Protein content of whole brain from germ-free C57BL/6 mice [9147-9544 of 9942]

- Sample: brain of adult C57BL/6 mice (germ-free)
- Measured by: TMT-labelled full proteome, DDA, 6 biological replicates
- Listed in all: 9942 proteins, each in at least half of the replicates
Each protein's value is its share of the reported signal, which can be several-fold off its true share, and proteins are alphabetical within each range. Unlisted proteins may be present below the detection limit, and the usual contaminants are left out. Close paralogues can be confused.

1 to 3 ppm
gene	description
2610044O15Rik8	RIKEN cDNA 2610044O15 gene
Adrb1	Beta-1 adrenergic receptor
Arg2	Arginase-2, mitochondrial
Arhgap24	Rho GTPase-activating protein 24
Arhgap42	Rho GTPase-activating protein 42
Armcx1	Armadillo repeat-containing X-linked protein 1
Arnt	Aryl hydrocarbon receptor nuclear translocator
Atr	Serine/threonine-protein kinase ATR
Baiap2l1	BAR/IMD domain-containing adapter protein 2-like 1
Bak1	Bcl-2 homologous antagonist/killer
BC034090	cDNA sequence BC034090
Bcl6	B-cell lymphoma 6 protein homolog
Bcl9	B-cell CLL/lymphoma 9 protein
Bmp3	Bone morphogenetic protein 3
C9	Complement component C9
Card19	Caspase recruitment domain-containing protein 19
Casq2	Calsequestrin-2
Cebpz	CCAAT/enhancer-binding protein zeta
Cep20	Centrosomal protein 20
Cep43	Centrosomal protein 43
Cgref1	Cell growth regulator with EF hand domain protein 1
Chd9	Chromodomain-helicase-DNA-binding protein 9
Chst10	Carbohydrate sulfotransferase 10
Cib1	Calcium and integrin-binding protein 1
Cldn5	Claudin-5
Clk3	Dual specificity protein kinase CLK3
Clk4	Dual specificity protein kinase CLK4
Cntnap5c	Contactin-associated protein like 5-3
Cop1	E3 ubiquitin-protein ligase COP1
Cpn1	Carboxypeptidase N catalytic chain
Cpt1b	Carnitine O-palmitoyltransferase 1, muscle isoform
Csf1	Macrophage colony-stimulating factor 1
Cyp4f16	Cytochrome P450 CYP4F16
Dcaf4	DDB1 and CUL4-associated factor 4
Dedd	Death effector domain-containing protein
Dpy19l4	Probable C-mannosyltransferase DPY19L4
Efna3	Ephrin-A3
Eif2ak3	Eukaryotic translation initiation factor 2-alpha kinase 3
Elf2	ETS-related transcription factor Elf-2
Espnl	Espin-like protein
Etv6	Transcription factor ETV6
Fam184b	Protein FAM184B
Fbxo46	F-box only protein 46
Fgd5	FYVE, RhoGEF and PH domain-containing protein 5
Ficd	Protein adenylyltransferase FICD
Filip1l	Filamin A-interacting protein 1-like
Flvcr1	Choline/ethanolamine transporter FLVCR1
Fuca2	Plasma alpha-L-fucosidase
Fut11	GDP-fucose protein O-fucosyltransferase 4
Galnt10	Polypeptide N-acetylgalactosaminyltransferase 10
Gas1	Growth arrest-specific protein 1
Gng10	Guanine nucleotide-binding protein G(I)/G(S)/G(O) subunit gamma-10
Gnptg	N-acetylglucosamine-1-phosphotransferase subunit gamma
Gp1ba	Platelet glycoprotein Ib alpha chain
Gpr62	G-protein coupled receptor 62
Grpel2	GrpE protein homolog 2, mitochondrial
Ifit3b	Interferon-induced protein with tetratricopeptide repeats 3B
Ift57	Intraflagellar transport protein 57 homolog
Il1rapl2	X-linked interleukin-1 receptor accessory protein-like 2
Immp2l	Mitochondrial inner membrane protease subunit 2
Imp3	U3 small nucleolar ribonucleoprotein protein IMP3
Itga2b	Integrin alpha-IIb
Iws1	Protein IWS1 homolog
Katnip	Katanin-interacting protein
Klk6	Kallikrein-related-peptidase 6
Lgr4	Leucine-rich repeat-containing G-protein coupled receptor 4
Lmo4	LIM domain transcription factor LMO4
Lnx2	Ligand of Numb protein X 2
Lpxn	Leupaxin
Lrrc61	Leucine-rich repeat-containing protein 61
Mak16	Protein MAK16 homolog
Mansc1	MANSC domain-containing protein 1
Map3k3	Mitogen-activated protein kinase kinase kinase 3
Marchf7	E3 ubiquitin-protein ligase MARCHF7
Mcm2	DNA replication licensing factor MCM2
Med26	Mediator of RNA polymerase II transcription subunit 26
Mef2a	Myocyte-specific enhancer factor 2A
Mest	Mesoderm-specific transcript protein
Minar1	Major intrinsically disordered Notch2-binding receptor 1
Mllt3	Protein AF-9
Mmadhc	Cobalamin trafficking protein CblD
Mnt	Max-binding protein MNT
Mpv17l2	Mpv17-like protein 2
Mrc2	C-type mannose receptor 2
Mtf2	Metal-response element-binding transcription factor 2
Naa16	N-alpha-acetyltransferase 16, NatA auxiliary subunit
Naaladl2	N-acetylated alpha-linked acidic dipeptidase-like 2
Neu4	Sialidase-4
Nhs	NHS actin-remodeling regulator
Nipal4	Magnesium transporter NIPA4
Noc4l	Nucleolar complex protein 4 homolog
Npat	Protein NPAT
Nr1d2	Nuclear receptor subfamily 1 group D member 2
Nrm	Nurim
Obp1a	Odorant-binding protein 1a
Pax6	Paired box protein Pax-6
Pcdhga10	Protocadherin gamma A10
Pcolce	Procollagen C-endopeptidase enhancer 1
Pdk4	[Pyruvate dehydrogenase (acetyl-transferring)] kinase isozyme 4, mitochondrial
Pgpep1	Pyroglutamyl-peptidase 1
Pld4	5'-3' exonuclease PLD4
Plk2	Serine/threonine-protein kinase PLK2
Polr1b	DNA-directed RNA polymerase I subunit RPA2
Pomt2	Protein O-mannosyl-transferase 2
Pus3	tRNA pseudouridine(38/39) synthase
Pyroxd2	Pyridine nucleotide-disulfide oxidoreductase domain-containing protein 2
Q8BGK9	Uncharacterized protein C3orf18 homolog
Rab25	Ras-related protein Rab-25
Rin3	Ras and Rab interactor 3
Rnf128	E3 ubiquitin-protein ligase RNF128
Rnf169	E3 ubiquitin-protein ligase RNF169
Rnft2	RING finger and transmembrane domain-containing protein 2
Rwdd3	RWD domain-containing protein 3
Saa4	Serum amyloid A-4 protein
Samd10	Sterile alpha motif domain-containing protein 10
Scgb1b2	ABPA2
Scin	Scinderin
Sema3a	Semaphorin-3A
Sfrp1	Secreted frizzled-related protein 1
Sirt6	NAD-dependent protein deacylase sirtuin-6
Slc17a8	Vesicular glutamate transporter 3
Slc25a45	Solute carrier family 25 member 45
Slc37a3	Sugar phosphate exchanger 3
Slc39a11	Zinc transporter ZIP11
Slx9	Ribosome biogenesis protein SLX9 homolog
Smc4	Structural maintenance of chromosomes protein 4
Smpx	Small muscular protein
Snrnp48	U11/U12 small nuclear ribonucleoprotein 48 kDa protein
Sp100	Nuclear autoantigen Sp-100
Spata6	Spermatogenesis-associated protein 6
St3gal2	CMP-N-acetylneuraminate-beta-galactosamide-alpha-2,3-sialyltransferase 2
Stac	SH3 and cysteine-rich domain-containing protein
Stk35	Serine/threonine-protein kinase 35
Swsap1	ATPase SWSAP1
Tada2b	Transcriptional adapter
Tada3	Transcriptional adapter 3
Taf9b	Transcription initiation factor TFIID subunit 9B
Tasor2	Protein TASOR 2
Tgfbr1	TGF-beta receptor type-1
Timp3	Metalloproteinase inhibitor 3
Tlr3	Toll-like receptor 3
Tmbim6	Bax inhibitor 1
Tmem145	Transmembrane protein 145
Tmem19	Transmembrane protein 19
Tmem242	Transmembrane protein 242
Tnfaip8l2	Tumor necrosis factor alpha-induced protein 8-like protein 2
Ubn1	Ubinuclein-1
Ubn2	Ubinuclein-2
Uck2	Uridine-cytidine kinase 2
Usb1	U6 snRNA phosphodiesterase 1
Utp25	U3 small nucleolar RNA-associated protein 25 homolog
Whr1	Winged helix repair factor 1
Zbed3	Zinc finger BED domain-containing protein 3
Zbtb17	Zinc finger and BTB domain-containing protein 17
Zfp212	Zinc finger protein 212
Zfp597	Zinc finger protein 597
Zfp777	Zinc finger protein 777
Znhit6	Box C/D snoRNA protein 1

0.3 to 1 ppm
gene	description
2700097O09Rik	RIKEN cDNA 2700097O09 gene
Abitram	Protein Abitram
Adamts4	A disintegrin and metalloproteinase with thrombospondin motifs 4
Adcy4	Adenylate cyclase type 4
Akr1c13	Aldo-keto reductase family 1 member C13
Akr1c14	3-alpha-hydroxysteroid dehydrogenase type 1
Aldh1a3	Retinaldehyde dehydrogenase 3
Ankdd1a	Ankyrin repeat and death domain-containing 1A
Ankrd39	Ankyrin repeat domain-containing protein 39
Anks3	Ankyrin repeat and SAM domain-containing protein 3
Ano2	Anoctamin-2
Anxa8	Annexin A8
Arap3	Arf-GAP with Rho-GAP domain, ANK repeat and PH domain-containing protein 3
Arhgef19	Rho guanine nucleotide exchange factor 19
Baiap2l2	BAR/IMD domain-containing adapter protein 2-like 2
Baz2a	Bromodomain adjacent to zinc finger domain protein 2A
Bclaf3	BCLAF1 and THRAP3 family member 3
Bloc1s5	Biogenesis of lysosome-related organelles complex 1 subunit 5
Btbd1	BTB/POZ domain-containing protein 1
Ca13	Carbonic anhydrase 13
Ccdc117	Coiled-coil domain-containing protein 117
Ccdc71l	Coiled-coil domain-containing 71-like
Ccer2	Coiled-coil glutamate-rich protein 2
Ccnd3	G1/S-specific cyclin-D3
Cd14	Monocyte differentiation antigen CD14
Cd248	Endosialin
Cd84	SLAM family member 5
Cdh24	Cadherin-24
Cdyl	Chromodomain Y-like protein
Cep63	Centrosomal protein of 63 kDa
Cinp	Cyclin-dependent kinase 2-interacting protein
Cldn3	Claudin-3
Col19a1	Collagen alpha-1(XIX) chain
Col2a1	Collagen alpha-1(II) chain
Coq10b	Coenzyme Q-binding protein COQ10 homolog B, mitochondrial
Crebrf	CREB3 regulatory factor
Csrnp3	Cysteine/serine-rich nuclear protein 3
Ctsc	Dipeptidyl peptidase 1
Cyb5r2	NADH-cytochrome b5 reductase 2
Cyp2u1	Cytochrome P450 2U1
Dact2	Dapper homolog 2
Dbp	D site-binding protein
Dcaf17	DDB1- and CUL4-associated factor 17
Dcdc2	Doublecortin domain-containing protein 2
Ddx31	ATP-dependent DNA helicase DDX31
Dlk1	Protein delta homolog 1
Drosha	Ribonuclease 3
Dtx1	E3 ubiquitin-protein ligase DTX1
Eid2	EP300-interacting inhibitor of differentiation 2
Epha3	Ephrin type-A receptor 3
Ercc5	DNA excision repair protein ERCC-5
Etv1	ETS translocation variant 1
Evc2	Limbin
Fam104a	Family with sequence similarity 104, member A
Fam163b	Protein FAM163B
Fam3a	Protein FAM3A
Fbln2	Fibulin-2
Fbrsl1	Fibrosin-like 1
Filip1	Filamin-A-interacting protein 1
Foxp4	Forkhead box protein P4
Gabrg3	Gamma-aminobutyric acid receptor subunit gamma-3
Galnt3	Polypeptide N-acetylgalactosaminyltransferase 3
Gask1a	Golgi-associated kinase 1A
Gnb1l	Guanine nucleotide-binding protein subunit beta-like protein 1
Gnmt	Glycine N-methyltransferase
Golt1b	Vesicle transport protein GOT1B
Gpatch4	G patch domain-containing protein 4
Gpr50	Melatonin-related receptor
Gprasp3	G protein-coupled receptor associated sorting protein 3
Gprc5c	G-protein coupled receptor family C group 5 member C
Gtpbp6	Putative GTP-binding protein 6
Hirip3	HIRA-interacting protein 3
Hmces	Abasic site processing protein HMCES
Hps3	BLOC-2 complex member HPS3
Hrc	Histidine-rich calcium-binding protein
Hs3st1	Heparan sulfate glucosamine 3-O-sulfotransferase 1
Htr1b	5-hydroxytryptamine receptor 1B
Hyls1	Centriolar and ciliogenesis-associated protein HYLS1
Igkv1-135	Immunoglobulin kappa variable 1-135
Ip6k2	Inositol hexakisphosphate kinase 2
Isg20l2	Interferon-stimulated 20 kDa exonuclease-like 2
Jarid2	Protein Jumonji
Kat14	Cysteine-rich protein 2-binding protein
Katna1	Katanin p60 ATPase-containing subunit A1
Kcna5	Potassium voltage-gated channel subfamily A member 5
Kctd14	Potassium channel tetramerisation domain-containing 14
Kiaa1328	Protein hinderin
Kiaa2013	Uncharacterized protein KIAA2013
Klhl15	Kelch-like protein 15
Klhl23	Kelch-like protein 23
Klhl7	Kelch-like protein 7
L3mbtl3	Lethal(3)malignant brain tumor-like protein 3
Lcn10	Epididymal-specific lipocalin-10
Lins1	Protein Lines homolog 1
Lrig2	Leucine-rich repeats and immunoglobulin-like domains protein 2
Lrp3	Low density lipoprotein receptor-related protein 3
Lrrc45	Leucine-rich repeat-containing protein 45
Mak	Serine/threonine-protein kinase MAK
Mbl2	Mannose-binding protein C
Mbtd1	MBT domain-containing protein 1
Mcl1	Induced myeloid leukemia cell differentiation protein Mcl-1 homolog
Mcm6	DNA replication licensing factor MCM6
Mcrip2	MAPK regulated corepressor interacting protein 2
Med19	Mediator of RNA polymerase II transcription subunit 19
Med7	Mediator of RNA polymerase II transcription subunit 7
Mgmt	Methylated-DNA--protein-cysteine methyltransferase
Mid1	E3 ubiquitin-protein ligase Midline-1
Mlxip	MLX-interacting protein
Mob3c	MOB kinase activator 3C
Mpg	DNA-3-methyladenine glycosylase
Mpp4	MAGUK p55 subfamily member 4
Msl3	MSL complex subunit 3
Mtf1	Metal regulatory transcription factor 1
Mtg2	Mitochondrial ribosome-associated GTPase 2
Mxra8	Matrix remodeling-associated protein 8
Myrf	Myelin regulatory factor
Nedd1	Protein NEDD1
Neu2	Sialidase-2
Nfatc2	Nuclear factor of activated T-cells, cytoplasmic 2
Ngrn	Neugrin
Nkd1	Protein naked cuticle homolog 1
Npy	Pro-neuropeptide Y
Orc6	Origin recognition complex subunit 6
Ovca2	Esterase OVCA2
Pagr1a	PAXIP1-associated glutamate-rich protein 1A
Pcdh11x	Protocadherin 11 X-linked
Pcdh15	Protocadherin-15
Pcdha11	Protocadherin alpha 11
Pcdhb12	Protocadherin beta 12
Pcdhb20	Protocadherin beta 20
Pcdhga7	Protocadherin gamma subfamily A, 7
Pcdhgc4	Protocadherin gamma C4
Pcnx2	Pecanex-like protein 2
Pcnx4	Pecanex-like protein 4
Pdcd7	Programmed cell death protein 7
Pheta1	Sesquipedalian-1
Pias4	E3 SUMO-protein ligase PIAS4
Pla2g4e	Cytosolic phospholipase A2 epsilon
Plekhh3	Pleckstrin homology domain-containing family H member 3
Plekhm1	Pleckstrin homology domain-containing family M member 1
Pms2	Mismatch repair endonuclease PMS2
Pogk	Pogo transposable element with KRAB domain
Poli	DNA polymerase iota
Polk	DNA polymerase kappa
Polr1f	DNA-directed RNA polymerase I subunit RPA43
Polr3h	DNA-directed RNA polymerase III subunit RPC8
Ppef1	Serine/threonine-protein phosphatase with EF-hands 1
Ppp1r35	Protein phosphatase 1 regulatory subunit 35
Prdm15	PR domain zinc finger protein 15
Prkn	E3 ubiquitin-protein ligase parkin
Psen1	Presenilin-1
Psrc1	Proline/serine-rich coiled-coil protein 1
Ptpn14	Tyrosine-protein phosphatase non-receptor type 14
Pxmp4	Peroxisomal membrane protein 4
Q8BP99	UPF0500 protein C1orf216 homolog
Q8VCE4	Uncharacterized protein C9orf40 homolog
Rad18	E3 ubiquitin-protein ligase RAD18
Rad9a	Cell cycle checkpoint control protein RAD9A
Rasal3	RAS protein activator like-3
Rasl11a	Ras-like protein family member 11A
Rbpms	RNA-binding protein with multiple splicing
Rcl1	RNA 3'-terminal phosphate cyclase-like protein
Rgs2	Regulator of G-protein signaling 2
Rhod	Rho-related GTP-binding protein RhoD
Ric1	Guanine nucleotide exchange factor subunit RIC1
Rnf145	RING finger protein 145
Rnf180	E3 ubiquitin-protein ligase RNF180
Rnf182	E3 ubiquitin-protein ligase RNF182
Rnf187	E3 ubiquitin-protein ligase RNF187
Robo4	Roundabout homolog 4
Ror1	Inactive tyrosine-protein kinase transmembrane receptor ROR1
Rpp38	Ribonuclease P protein subunit p38
Rrp1b	Ribosomal RNA processing protein 1 homolog B
Rsph4a	Radial spoke head protein 4 homolog A
Rxra	Retinoic acid receptor RXR-alpha
Sac3d1	SAC3 domain-containing protein 1
Sall2	Sal-like protein 2
Sdccag8	Serologically defined colon cancer antigen 8 homolog
Selenon	Selenoprotein N
Selplg	P-selectin glycoprotein ligand 1
Sema5b	Semaphorin-5B
Setd5	Histone-lysine N-methyltransferase SETD5
Shroom4	Protein Shroom4
Skap2	Src kinase-associated phosphoprotein 2
Slc38a7	Sodium-coupled neutral amino acid transporter 7
Slc46a1	Proton-coupled folate transporter
Slc47a1	Multidrug and toxin extrusion protein 1
Smim7	Small integral membrane protein 7
Smurf1	E3 ubiquitin-protein ligase SMURF1
Snrnp35	U11/U12 small nuclear ribonucleoprotein 35 kDa protein
Spag16	Sperm-associated antigen 16 protein
Spata18	Mitochondria-eating protein
Spata33	Spermatogenesis-associated protein 33
Spata7	Spermatogenesis-associated protein 7 homolog
Spns2	Sphingosine-1-phosphate transporter SPNS2
Sppl3	Signal peptide peptidase-like 3
Srf	Serum response factor
St3gal4	CMP-N-acetylneuraminate-beta-galactosamide-alpha-2,3-sialyltransferase 4
Stk32a	Serine/threonine-protein kinase 32A
Sumf1	Formylglycine-generating enzyme
Tacr1	Substance-P receptor
Tatdn2	TatD DNase domain-containing 2
Tcea2	Transcription elongation factor A protein 2
Tdg	G/T mismatch-specific thymine DNA glycosylase
Tgfbr2	TGF-beta receptor type-2
Tjap1	Tight junction-associated protein 1
Tmem115	Transmembrane protein 115
Tmem129	E3 ubiquitin-protein ligase TM129
Tmem184c	Transmembrane protein 184C
Tmem25	Transmembrane protein 25
Tmem267	Transmembrane protein 267
Tmem63a	Mechanosensitive cation channel TMEM63A
Tor2a	Torsin-2A
Tor3a	Torsin-3A
Tpbgl	Trophoblast glycoprotein-like
Tpte	Transmembrane phosphatase with tensin homology
Trim11	E3 ubiquitin-protein ligase TRIM11
Trim16	Tripartite motif-containing protein 16
Trim59	Tripartite motif-containing protein 59
Trnp1	TMF-regulated nuclear protein 1
Tshz3	Teashirt homolog 3
Ubtd1	Ubiquitin domain-containing protein 1
Ubxn2a	UBX domain-containing protein 2A
Unc119	Protein unc-119 homolog A
Uxt	Protein UXT
Vwa7	von Willebrand factor A domain-containing protein 7
Wdr53	WD repeat-containing protein 53
Xaf1	XIAP-associated factor 1
Xpa	DNA repair protein complementing XP-A cells homolog
Ybey	Endoribonuclease YbeY
Ypel4	Protein yippee-like 4
Zap70	Tyrosine-protein kinase ZAP-70
Zbtb1	Zinc finger and BTB domain-containing protein 1
Zbtb44	Zinc finger and BTB domain-containing protein 44
Zfp266	Zinc finger protein 266
Zfp869	Zinc finger protein 869
Znf574	Zinc finger protein 574
Znf579	Zinc finger protein 579
Znf654	Zinc finger protein 654
Zrsr2	U2 small nuclear ribonucleoprotein auxiliary factor 35 kDa subunit-related protein 2